Title: NCU07923, Tail specific protease domain-containing protein in Neurospora crassa [Q7S9Z5]

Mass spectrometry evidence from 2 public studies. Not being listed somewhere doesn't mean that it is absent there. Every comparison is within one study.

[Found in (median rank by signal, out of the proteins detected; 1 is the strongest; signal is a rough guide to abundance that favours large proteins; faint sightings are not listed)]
* mycelium  rank 1500 of 3600 (1 study)
* cultured cells  rank 1500 of 3600 (1 study)
* conidia  rank 1600 of 3600 (1 study)